**Gallus gallus DAG1 Alpha-dystroglycan [A0A1D5PFK3]**

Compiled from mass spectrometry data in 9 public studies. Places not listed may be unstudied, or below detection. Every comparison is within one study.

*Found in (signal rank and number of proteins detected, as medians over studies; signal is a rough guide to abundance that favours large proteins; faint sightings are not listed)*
* breast muscle: rank 490 of 1300 (1 study)
* blood plasma: rank 400 of 660 (1 study)
* skeletal muscle: rank 590 of 1000 (1 study)
* midbrain: rank 2100 of 5800 (1 study)
* bursa of Fabricius (Gallus gallus with Reticuloendotheliosis virus): rank 2400 of 5600 (1 study)
* liver: rank 2800 of 5300 (1 study)
* brain: rank 3200 of 6300 (1 study)

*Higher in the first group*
* chondrogenic micromass cultures from chicken embryonic limb bud chondroprogenitor cells | day 15 vs day 1 of chondrogenic culture | 1.6× (n=3)

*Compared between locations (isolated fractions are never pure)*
* Gallus gallus embryo cells | migrasomes (collagen) vs cell body | 2.8× higher (n=3)